== CL 18:1_18:2_18:2_20:4 ==

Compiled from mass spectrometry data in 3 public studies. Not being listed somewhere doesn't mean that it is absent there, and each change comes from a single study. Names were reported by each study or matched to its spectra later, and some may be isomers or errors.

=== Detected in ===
Angus cells (Canis lupus familiaris) [1 study]
Bliley cells (Canis lupus familiaris) [1 study]
CML10C2 cells (Canis lupus familiaris) [1 study]
CML6M cells (Canis lupus familiaris) [1 study]
CMT27 cells (Canis lupus familiaris) [1 study]
DH82 cells (Canis lupus familiaris) [1 study]
Den-HSA cells (Canis lupus familiaris) [1 study]
Moresco cells (Canis lupus familiaris) [1 study]
Nike cells (Canis lupus familiaris) [1 study]
OS24 cells (Canis lupus familiaris) [1 study]
OSA8 cells (Canis lupus familiaris) [1 study]
Tyler1 cells (Canis lupus familiaris) [1 study]
brain (Mus musculus) [1 study]
eye (Mus musculus) [1 study]
lung airways (Mus musculus) [1 study]